N – Nucleoprotein, Severe acute respiratory syndrome coronavirus

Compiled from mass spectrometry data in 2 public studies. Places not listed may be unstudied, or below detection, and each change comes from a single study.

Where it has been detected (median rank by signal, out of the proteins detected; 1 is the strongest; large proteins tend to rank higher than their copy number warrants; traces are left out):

• bronchial epithelial cells (Homo sapiens with Severe acute respiratory syndrome-related coronavirus) — no. 21 of 5400 (1 study)
• bronchial epithelial cells (Homo sapiens with Severe acute respiratory syndrome coronavirus 2) — no. 110 of 5400 (1 study)
• Huh7 cells (Homo sapiens with SARS coronavirus) — no. 670 of 6500 (1 study)

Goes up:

• primary normal human bronchial epithelial cells (NHBE) grown in culture | SARS-CoV infection vs mock, both vehicle-treated | 1600-fold (n=6)
• primary normal human bronchial epithelial cells (NHBE) grown in culture | SARS-CoV-2 infection vs mock, both vehicle-treated | 330-fold (n=6)
• human Huh7 hepatoma cells | SARS-CoV infection (24 h) vs mock | 6.5-fold (n=3)
• human Huh7 hepatoma cells | SARS-CoV infection (48 h) vs mock | 7.7-fold (n=3)

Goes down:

• primary normal human bronchial epithelial cells (NHBE) grown in culture | DZNep vs vehicle, SARS-CoV-2 infected | 2.1-fold (n=6)